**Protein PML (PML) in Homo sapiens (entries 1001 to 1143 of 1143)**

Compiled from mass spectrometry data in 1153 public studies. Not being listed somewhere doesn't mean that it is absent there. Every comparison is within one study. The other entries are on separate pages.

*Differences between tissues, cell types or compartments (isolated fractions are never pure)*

• Homo sapiens; SCC-25 cells vs HSC-6 cells: 5.1-fold higher (n=3)
• Homo sapiens; whole adipose tissue vs stromal vascular fraction: 2-fold lower (n=7)

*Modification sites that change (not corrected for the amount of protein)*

• K380 ubiquitylation (diGly remnant) (P29590): human HAP1 cells; azacytidine (4 h) vs cytidine (4 h): 3.2-fold lower (n=3)
• K394 ubiquitylation (diGly remnant) (P29590): human HAP1 cells; azacytidine (4 h) vs cytidine (4 h): 2.8-fold lower (n=3)
• K400 acetylation (P29590): human HAP1 cells; HDAC3 knockout with catalytically inactive HDAC3 vs wild type: 1.4-fold higher (n=3)
• K476 acetylation (P29590): human HAP1 cells; HDAC3 knockout with catalytically inactive HDAC3 vs wild type: 1.8-fold higher (n=3)
• S36 phosphorylation (P29590): human ACHN kidney cancer cells with RICTOR shRNA vs human ACHN kidney cancer cells with scrambled shRNA; RICTOR shRNA vs scrambled shRNA, both not irradiated: 2.5-fold lower (n=4)
• S36 phosphorylation (P29590): human cardiac myocytes (HCM) in culture; 10% serum (10 min) vs untreated: 2.1-fold lower (n=4)
• S36 phosphorylation (P29590): primary human monocyte-derived macrophages differentiated in vitro from blood CD14+ monocytes; M2a (M-CSF, then IL-4 and IL-13) vs M1 (GM-CSF, then LPS and IFN-γ): 9.2-fold lower (n=4)
• S36 phosphorylation (P29590): human OVCAR5 ovarian cancer cells; cisplatin for 24 h vs untreated, V5-CT45 cells: 4.6-fold higher (n=4)
• S36 phosphorylation (P29590): human retinal pigment epithelial cells; USP7 inhibitor (2 h) vs untreated: 1.4-fold lower (n=3)
• S36 phosphorylation (P29590): human retinal pigment epithelial cells; USP7 inhibitor (4 h) vs untreated: 1.5-fold lower (n=2)
• S36 phosphorylation (P29590): human retinal pigment epithelial cells; okadaic acid vs untreated: 1.7-fold lower (n=3)
• S36 phosphorylation (P29590): differentiated human SGBS adipocytes at day 12; 2 µM rosiglitazone vs solvent control: 1.7-fold higher (n=4)
• S36 phosphorylation (P29590): differentiated human SGBS adipocytes at day 12 vs human SGBS preadipocytes; differentiated adipocytes (solvent) vs preadipocytes: 3.8-fold lower (n=4)
• S38 phosphorylation (P29590): human ACHN kidney cancer cells with RICTOR shRNA vs human ACHN kidney cancer cells with scrambled shRNA; RICTOR shRNA vs scrambled shRNA, both not irradiated: 3.1-fold lower (n=4)
• S38 phosphorylation (P29590): human ML-1 cells; 10% serum (10 min) vs untreated: 16-fold lower (n=4)
• S38 phosphorylation (P29590): primary human monocyte-derived macrophages differentiated in vitro from blood CD14+ monocytes; M2a (M-CSF, then IL-4 and IL-13) vs M1 (GM-CSF, then LPS and IFN-γ): 7-fold lower (n=4)
• S38 phosphorylation (P29590): human pancreatic ductal adenocarcinoma cells; copanlisib plus subasumstat (24 h) vs vehicle control (24 h): 1.5-fold higher (n=3)
• S38 phosphorylation (P29590): human retinal pigment epithelial cells; USP7 inhibitor (4 h) vs untreated: 1.7-fold lower (n=2)
• S38 phosphorylation (P29590): human retinal pigment epithelial cells; okadaic acid vs untreated: 1.6-fold lower (n=3)
• S38 phosphorylation (P29590): human SW-480 colorectal adenocarcinoma cells; LB-100 (4 µM, 12 h) vs untreated: 1.8-fold lower (n=4)
• S40 phosphorylation (P29590): human retinal pigment epithelial cells; okadaic acid vs untreated: 1.4-fold lower (n=3)
• S40 phosphorylation (P29590): differentiated human SGBS adipocytes at day 12; 2 µM rosiglitazone vs solvent control: 2.1-fold higher (n=4)
• S403 phosphorylation (P29590): human NCI-H358 lung cancer cells; MRTX1257 (24 h) vs DMSO: 1.3-fold higher (n=4)
• S403 phosphorylation (P29590): human Jurkat T cells; activation for 6 h vs unstimulated: 1.8-fold lower (n=3)
• S403 phosphorylation (P29590): human MM.1S multiple myeloma cells; z-VAD-FMK added to carfilzomib vs carfilzomib alone: 2.3-fold lower (n=3)
• S403 phosphorylation (P29590): primary human monocyte-derived macrophages differentiated in vitro from blood CD14+ monocytes; M2a (M-CSF, then IL-4 and IL-13) vs M1 (GM-CSF, then LPS and IFN-γ): 4.6-fold lower (n=4)
• S403 phosphorylation (P29590): human retinal pigment epithelial cells; okadaic acid vs untreated: 1.6-fold lower (n=3)
• S403 phosphorylation (P29590): differentiated human SGBS adipocytes at day 12; 2 µM rosiglitazone vs solvent control: 3.6-fold lower (n=4)
• S403 phosphorylation (P29590): differentiated human SGBS adipocytes at day 12 vs human SGBS preadipocytes; differentiated adipocytes (solvent) vs preadipocytes: 2.3-fold higher (n=4)
• S403 phosphorylation (P29590): human pluripotent stem cells differentiating into cerebral organoids; 4 days vs 0 min of differentiation: 1.5-fold higher (n=4)
• S403 phosphorylation (P29590): human pluripotent stem cells differentiating into cerebral organoids; 8 days vs 0 min of differentiation: 1.3-fold higher (n=4)
• S403 phosphorylation (P29590): human SW-480 colorectal adenocarcinoma cells; LB-100 (4 µM, 12 h) vs untreated: 1.5-fold lower (n=4)
• S403 phosphorylation (P29590): human SW837 colorectal cancer cells; MRTX1257 (72 h) vs DMSO: 1.5-fold higher (n=4)
• S408 phosphorylation (P29590): human retinal pigment epithelial cells; USP7 inhibitor (2 h) vs untreated: 1.5-fold higher (n=3)
• S408 phosphorylation (P29590): human retinal pigment epithelial cells; USP7 inhibitor (4 h) vs untreated: 1.4-fold higher (n=2)
• S408 phosphorylation (P29590): human retinal pigment epithelial cells; okadaic acid vs untreated: 1.6-fold higher (n=3)
• S408 phosphorylation (P29590): differentiated human SGBS adipocytes at day 12; 2 µM rosiglitazone vs solvent control: 1.8-fold lower (n=4)
• S408 phosphorylation (P29590): human SW837 colorectal cancer cells; MRTX1257 (72 h) vs DMSO: 1.4-fold higher (n=4)
• S463 phosphorylation (P29590): human cardiac myocytes (HCM) in culture; 10% serum (10 min) vs untreated: 5.1-fold higher (n=4)
• S469 phosphorylation (P29590): human ML-1 cells; 10% serum (10 min) vs untreated: 10-fold higher (n=4)
• S480 phosphorylation (P29590): human BL-2 Burkitt lymphoma cells; 30 min anti-IgM stimulation vs unstimulated, both with DMSO solvent: 5.5-fold higher (n=2)
• S480 phosphorylation (P29590): human NCI-H358 lung cancer cells; MRTX1257 (24 h) vs DMSO: 2.8-fold lower (n=4)
• S480 phosphorylation (P29590): human iPSC-derived alveolar epithelial type 2 cells carrying doxycycline-inducible KRAS G12D; doxycycline-induced KRAS G12D vs vehicle: 1.5-fold higher (n=4)
• S480 phosphorylation (P29590): human OVCAR5 ovarian cancer cells; cisplatin for 24 h vs untreated, V5 control cells: 3.9-fold lower (n=4)
• S480 phosphorylation (P29590): human OVCAR5 ovarian cancer cells; cisplatin for 24 h vs untreated, V5-CT45 cells: 6.3-fold lower (n=4)
• S480 phosphorylation (P29590): human PANC-1 pancreatic carcinoma cells; vvDD-IL2 vaccinia virus infection vs mock: 3.2-fold higher (n=4)
• S480 phosphorylation (P29590): human retinal pigment epithelial cells; okadaic acid vs untreated: 2.1-fold higher (n=3)
• S493 phosphorylation (P29590): human BL-2 Burkitt lymphoma cells; 30 min anti-IgM stimulation vs unstimulated, both with DMSO solvent: 3.5-fold higher (n=2)
• S493 phosphorylation (P29590): human retinal pigment epithelial cells; USP7 inhibitor (2 h) vs untreated: 1.9-fold higher (n=3)
• S493 phosphorylation (P29590): human retinal pigment epithelial cells; okadaic acid vs untreated: 1.6-fold higher (n=3)
• S493 phosphorylation (P29590): human skin-derived mast cells cultured from skin; SCF (8 min) vs untreated: quantified only in SCF 8 min (n=3)
• S504 phosphorylation (P29590): human NCI-H358 lung cancer cells; MRTX1257 (24 h) vs DMSO: 1.3-fold higher (n=4)
• S504 phosphorylation (P29590): primary human monocyte-derived macrophages differentiated in vitro from blood CD14+ monocytes; M2a (M-CSF, then IL-4 and IL-13) vs M1 (GM-CSF, then LPS and IFN-γ): 11-fold lower (n=4)
• S504 phosphorylation (P29590): human PANC-1 pancreatic carcinoma cells; vvDD-IL2 vaccinia virus infection vs mock: 1.4-fold higher (n=4)
• S504 phosphorylation (P29590): human retinal pigment epithelial cells; okadaic acid vs untreated: 1.9-fold lower (n=3)
• S504 phosphorylation (P29590): human RPE1 epithelial cells; DYRK1B-SFB overexpression (doxycycline, 36 h) vs DYRK1B control line: 2-fold higher (n=2)
• S504 phosphorylation (P29590): human pluripotent stem cells differentiating into cerebral organoids; 4 days vs 0 min of differentiation: 1.3-fold higher (n=4)
• S504 phosphorylation (P29590): human SW837 colorectal cancer cells; MRTX1257 (72 h) vs DMSO: 1.5-fold higher (n=4)
• S505 phosphorylation (P29590): human BL-2 Burkitt lymphoma cells; 30 min anti-IgM stimulation vs unstimulated, both with DMSO solvent: 1.5-fold higher (n=2)
• S505 phosphorylation (P29590): human MCF7 breast cancer cells; long-term estrogen-deprived (LTED) vs parental, both serum-starved and unstimulated: 3.7-fold lower (n=3)
• S505 phosphorylation (P29590): primary human monocyte-derived macrophages differentiated in vitro from blood CD14+ monocytes; M2a (M-CSF, then IL-4 and IL-13) vs M1 (GM-CSF, then LPS and IFN-γ): 11-fold lower (n=4)
• S505 phosphorylation (P29590): human pancreatic tissue; pancreatic tumor vs non-tumor tissue: 4.3-fold higher (n=15)
• S505 phosphorylation (P29590): human RPE1 epithelial cells; DYRK1B-SFB overexpression (doxycycline, 36 h) vs DYRK1B control line: 1.7-fold higher (n=2)
• S505 phosphorylation (P29590): human pluripotent stem cells differentiating into cerebral organoids; 4 days vs 0 min of differentiation: 1.4-fold higher (n=4)
• S505 phosphorylation (P29590): human pluripotent stem cells differentiating into cerebral organoids; 8 days vs 0 min of differentiation: 1.3-fold higher (n=4)
• S505 phosphorylation (P29590): human SW837 colorectal cancer cells; MRTX1257 (72 h) vs DMSO: 1.6-fold higher (n=4)
• S512 phosphorylation (P29590): human BL-2 Burkitt lymphoma cells; 30 min anti-IgM stimulation vs unstimulated, both with DMSO solvent: 5.1-fold higher (n=2)
• S512 phosphorylation (P29590): human foreskin fibroblast HFF-1 cells; monkeypox virus infection (12 h) vs mock: 3.2-fold higher (n=5)
• S512 phosphorylation (P29590): human PANC-1 pancreatic carcinoma cells; vvDD-IL2 vaccinia virus infection vs mock: 1.4-fold higher (n=4)
• S512 phosphorylation (P29590): human pancreatic ductal adenocarcinoma cells; copanlisib (24 h) vs vehicle control (24 h): 3.7-fold higher (n=3)
• S512 phosphorylation (P29590): human retinal pigment epithelial cells; okadaic acid vs untreated: 3.3-fold higher (n=3)
• S512 phosphorylation (P29590): human skin-derived mast cells cultured from skin; SCF (8 min) vs untreated: quantified only in SCF 8 min (n=3)
• S512 phosphorylation (P29590): human skin-derived mast cells cultured from skin; SCF (30 min) vs untreated: quantified only in SCF 30 min (n=3)
• S512 phosphorylation (P29590): human skin-derived mast cells cultured from foreskin tissue; SCF (8 min) vs untreated: quantified only in SCF 8 min (n=3)
• S512 phosphorylation (P29590): human skin-derived mast cells cultured from foreskin tissue; SCF (30 min) vs untreated: quantified only in SCF 30 min (n=3)
• S518 phosphorylation (P29590): human ACHN kidney cancer cells with RICTOR shRNA vs human ACHN kidney cancer cells with scrambled shRNA; RICTOR shRNA vs scrambled shRNA, both not irradiated: 3-fold lower (n=4)
• S518 phosphorylation (P29590): human BL-2 Burkitt lymphoma cells; 30 min anti-IgM stimulation vs unstimulated, both with DMSO solvent: 1.6-fold lower (n=2)
• S518 phosphorylation (P29590): human BT-474 cells; 10% serum (10 min) vs untreated: 1.6-fold lower (n=4)
• S518 phosphorylation (P29590): human cardiac myocytes (HCM) in culture; 10% serum (10 min) vs untreated: 3-fold lower (n=4)
• S518 phosphorylation (P29590): human DLD-1 cells; 10% serum (10 min) vs untreated: 2.1-fold lower (n=4)
• S518 phosphorylation (P29590): human Jurkat T cells; activation for 6 h vs unstimulated: 2.4-fold higher (n=3)
• S518 phosphorylation (P29590): human MCF7 breast cancer cells; long-term oestrogen deprivation (LTED) vs estradiol-supplemented wild type: 3.1-fold lower (n=3)
• S518 phosphorylation (P29590): human MDA-MB-231 breast cancer cells; 500 nM HSND80 (4 h) vs DMSO: 4.1-fold higher (n=4)
• S518 phosphorylation (P29590): primary human monocyte-derived macrophages differentiated in vitro from blood CD14+ monocytes; M2a (M-CSF, then IL-4 and IL-13) vs M1 (GM-CSF, then LPS and IFN-γ): 17-fold lower (n=4)
• S518 phosphorylation (P29590): human retinal pigment epithelial cells; USP7 inhibitor (2 h) vs untreated: 1.8-fold lower (n=3)
• S518 phosphorylation (P29590): human retinal pigment epithelial cells; USP7 inhibitor (4 h) vs untreated: 1.7-fold lower (n=2)
• S518 phosphorylation (P29590): human retinal pigment epithelial cells; okadaic acid vs untreated: 1.6-fold lower (n=3)
• S518 phosphorylation (P29590): human RPE1 epithelial cells; DYRK1B-SFB overexpression (doxycycline, 36 h) vs DYRK1B control line: 1.5-fold higher (n=2)
• S518 phosphorylation (P29590): human RPE-1 retinal pigment epithelial cells; DYRK1A(WT)-SFB overexpression vs parental: 3.3-fold higher (n=4)
• S518 phosphorylation (P29590): human RPE-1 retinal pigment epithelial cells; kinase-dead DYRK1A(K188R)-SFB vs wild-type DYRK1A-SFB overexpression: 3.7-fold lower (n=4)
• S518 phosphorylation (P29590): human SW837 colorectal cancer cells; MRTX1257 (24 h) vs DMSO: 1.3-fold higher (n=4)
• S518 phosphorylation (P29590): human SW837 colorectal cancer cells; MRTX1257 (72 h) vs DMSO: 1.8-fold higher (n=4)
• S518 and/or S527 phosphorylation (P29590): human foreskin fibroblast HFF-1 cells; monkeypox virus infection (12 h) vs mock: 2.8-fold lower (n=5)
• S518 and/or S527 phosphorylation (P29590): human foreskin fibroblast HFF-1 cells; monkeypox virus infection (24 h) vs mock: 2.5-fold lower (n=5)
• S527 phosphorylation (P29590): human ACHN kidney cancer cells with RICTOR shRNA vs human ACHN kidney cancer cells with scrambled shRNA; RICTOR shRNA vs scrambled shRNA, both not irradiated: 3.1-fold lower (n=4)
• S527 phosphorylation (P29590): human BL-2 Burkitt lymphoma cells; 30 min anti-IgM stimulation vs unstimulated, both with DMSO solvent: 1.6-fold lower (n=2)
• S527 phosphorylation (P29590): human cardiac myocytes (HCM) in culture; 10% serum (10 min) vs untreated: 2.2-fold lower (n=4)
• S527 phosphorylation (P29590): human DLD-1 cells; 10% serum (10 min) vs untreated: 1.7-fold lower (n=4)
• S527 phosphorylation (P29590): human NCI-H358 lung cancer cells; MRTX1257 (24 h) vs DMSO: 1.4-fold higher (n=4)
• S527 phosphorylation (P29590): human Jurkat T cells; activation for 6 h vs unstimulated: 2.2-fold higher (n=3)
• S527 phosphorylation (P29590): primary human monocyte-derived macrophages differentiated in vitro from blood CD14+ monocytes; M2a (M-CSF, then IL-4 and IL-13) vs M1 (GM-CSF, then LPS and IFN-γ): 14-fold lower (n=4)
• S527 phosphorylation (P29590): human retinal pigment epithelial cells; USP7 inhibitor (2 h) vs untreated: 1.7-fold lower (n=3)
• S527 phosphorylation (P29590): human retinal pigment epithelial cells; USP7 inhibitor (4 h) vs untreated: 1.7-fold lower (n=2)
• S527 phosphorylation (P29590): human retinal pigment epithelial cells; okadaic acid vs untreated: 1.5-fold lower (n=3)
• S527 phosphorylation (P29590): human RPE1 epithelial cells; DYRK1B-SFB overexpression (doxycycline, 36 h) vs DYRK1B control line: 1.4-fold higher (n=2)
• S527 phosphorylation (P29590): human RPE-1 retinal pigment epithelial cells; DYRK1A(WT)-SFB overexpression vs parental: 2.5-fold higher (n=4)
• S527 phosphorylation (P29590): human RPE-1 retinal pigment epithelial cells; kinase-dead DYRK1A(K188R)-SFB vs wild-type DYRK1A-SFB overexpression: 2.8-fold lower (n=4)
• S527 phosphorylation (P29590): human SW837 colorectal cancer cells; MRTX1257 (24 h) vs DMSO: 1.5-fold higher (n=4)
• S527 phosphorylation (P29590): human SW837 colorectal cancer cells; MRTX1257 (72 h) vs DMSO: 1.4-fold higher (n=4)
• S530 phosphorylation (P29590): human cardiac myocytes (HCM) in culture; 10% serum (10 min) vs untreated: 2.3-fold higher (n=4)
• S530 phosphorylation (P29590): human Jurkat T cells; activation for 6 h vs unstimulated: 1.7-fold higher (n=3)
• S530 phosphorylation (P29590): primary human monocyte-derived macrophages differentiated in vitro from blood CD14+ monocytes; M2a (M-CSF, then IL-4 and IL-13) vs M1 (GM-CSF, then LPS and IFN-γ): 20-fold lower (n=4)
• S530 phosphorylation (P29590): human OVCAR5 ovarian cancer cells; cisplatin for 24 h vs untreated, V5 control cells: quantified only in V5 cisplatin 24h (n=4)
• S535 phosphorylation (P29590): primary human monocyte-derived macrophages differentiated in vitro from blood CD14+ monocytes; M2a (M-CSF, then IL-4 and IL-13) vs M1 (GM-CSF, then LPS and IFN-γ): 11-fold lower (n=4)
• S535 phosphorylation (P29590): differentiated human SGBS adipocytes at day 12; 2 µM rosiglitazone vs solvent control: quantified only in solvent (n=4)
• S542 phosphorylation (P29590): human Jurkat T cells; activation for 6 h vs unstimulated: 2.3-fold lower (n=3)
• S560 and/or S561 and/or S562 phosphorylation (P29590): human pancreatic ductal adenocarcinoma cells; copanlisib plus subasumstat (24 h) vs vehicle control (24 h): 1.8-fold higher (n=3)
• S565 phosphorylation (P29590): human pancreatic ductal adenocarcinoma cells; copanlisib plus subasumstat (24 h) vs vehicle control (24 h): 1.6-fold higher (n=3)
• S565 phosphorylation (P29590): human RPE1 epithelial cells; DYRK1B-SFB overexpression (doxycycline, 36 h) vs DYRK1B control line: 1.7-fold higher (n=2)
• S565 phosphorylation (P29590): human RPE-1 retinal pigment epithelial cells; DYRK1A(WT)-SFB overexpression vs parental: 2-fold higher (n=4)
• S565 phosphorylation (P29590): human RPE-1 retinal pigment epithelial cells; kinase-dead DYRK1A(K188R)-SFB vs wild-type DYRK1A-SFB overexpression: 2.1-fold lower (n=4)
• S8 phosphorylation (P29590): human BL-2 Burkitt lymphoma cells; 30 min anti-IgM stimulation vs unstimulated, both with DMSO solvent: 1.4-fold higher (n=2)
• S8 phosphorylation (P29590): primary human monocyte-derived macrophages differentiated in vitro from blood CD14+ monocytes; M2a (M-CSF, then IL-4 and IL-13) vs M1 (GM-CSF, then LPS and IFN-γ): 4.4-fold lower (n=4)
• S879 phosphorylation (P29590): human retinal pigment epithelial cells; okadaic acid vs untreated: 4-fold higher (n=3)
• T409 phosphorylation (P29590): human BL-2 Burkitt lymphoma cells; 30 min anti-IgM stimulation vs unstimulated, both with DMSO solvent: 1.4-fold higher (n=2)
• T409 phosphorylation (P29590): human NCI-H358 lung cancer cells; MRTX1257 (24 h) vs DMSO: 1.3-fold higher (n=4)
• T409 phosphorylation (P29590): human PANC-1 pancreatic carcinoma cells; vvDD-IL2 vaccinia virus infection vs mock: 1.5-fold higher (n=4)
• T409 phosphorylation (P29590): human RPE-1 retinal pigment epithelial cells; DYRK1A(WT)-SFB overexpression vs parental: 1.7-fold higher (n=4)
• T409 phosphorylation (P29590): human RPE-1 retinal pigment epithelial cells; kinase-dead DYRK1A(K188R)-SFB vs wild-type DYRK1A-SFB overexpression: 2-fold lower (n=4)
• T409 phosphorylation (P29590): human SW837 colorectal cancer cells; MRTX1257 (72 h) vs DMSO: 1.4-fold higher (n=4)
• T409 phosphorylation (P29590): orthotopic xenograft tumours of human HPAF-II pancreatic cancer cells in NSG mice; ETC-159 (56 h) vs vehicle: 1.7-fold higher (n=5)
• T482 phosphorylation (P29590): human SW837 colorectal cancer cells; MRTX1257 (24 h) vs DMSO: 1.5-fold lower (n=4)
• T867 phosphorylation (P29590): human coronary artery endothelial cells in culture; VEGFA (15 min) vs untreated: 2.4-fold higher (n=4)
• T867 phosphorylation (P29590): human DLD-1 cells; 10% serum (10 min) vs untreated: 1.8-fold higher (n=4)
• T867 phosphorylation (P29590): human RPE-1 retinal pigment epithelial cells; DYRK1A(WT)-SFB overexpression vs parental: 3.2-fold higher (n=4)
• T867 phosphorylation (P29590): human RPE-1 retinal pigment epithelial cells; kinase-dead DYRK1A(K188R)-SFB vs wild-type DYRK1A-SFB overexpression: 3.6-fold lower (n=4)
• T867 phosphorylation (P29590): differentiated human SGBS adipocytes at day 12; 2 µM rosiglitazone vs solvent control: 3.1-fold higher (n=4)
• T867 phosphorylation (P29590): differentiated human SGBS adipocytes at day 12 vs human SGBS preadipocytes; differentiated adipocytes (solvent) vs preadipocytes: 14-fold lower (n=4)
• T867 phosphorylation (P29590): human pluripotent stem cells differentiating into cerebral organoids; 4 days vs 0 min of differentiation: 1.3-fold higher (n=4)
• T867 phosphorylation (P29590): human pluripotent stem cells differentiating into cerebral organoids; 8 days vs 0 min of differentiation: 1.6-fold higher (n=4)
• T867 phosphorylation (P29590): human SW837 colorectal cancer cells; MRTX1257 (72 h) vs DMSO: 1.4-fold higher (n=4)